## Cabp1, Calcium-binding protein 1, Mus musculus

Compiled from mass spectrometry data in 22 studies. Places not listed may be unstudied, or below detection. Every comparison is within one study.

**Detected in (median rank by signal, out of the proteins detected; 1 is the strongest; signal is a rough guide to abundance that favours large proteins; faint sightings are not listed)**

- brain	rank 3400 of 6900 (7 studies, 2500 to 6800)
- cortex	rank 3400 of 6700 (1 study)
- cerebral cortex	rank 3900 of 6900 (4 studies, 1300 to 5200)
- retina	rank 4000 of 6900 (2 studies, 3700 to 4200)
- midbrain	rank 3500 of 5100 (1 study)
- hippocampus	rank 4100 of 6700 (3 studies, 3900 to 4200)
- prefrontal cortex	rank 4300 of 6400 (1 study)
- dorsal root ganglion	rank 5600 of 8800 (2 studies, 5200 to 6000)

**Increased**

- mouse Hepa1-6 hepatoma cells | 6-AN/Cys@ZIF-8 (24 h) vs untreated | 2.6-fold (n=4)

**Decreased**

- primary cortical neurons cultured from E16.5 C57BL/6 mouse embryos | NMDA-induced chemical LTD vs untreated | 1.7-fold (n=4)

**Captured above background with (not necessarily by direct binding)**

- biotinylated proteins captured from hippocampal CA1 pyramidal neurons of mice | PSD95 intrabody-TurboID vs control TurboID, AppNL-G-F mice, 1 month | quantified only in APP 1m PSD95 (n=4)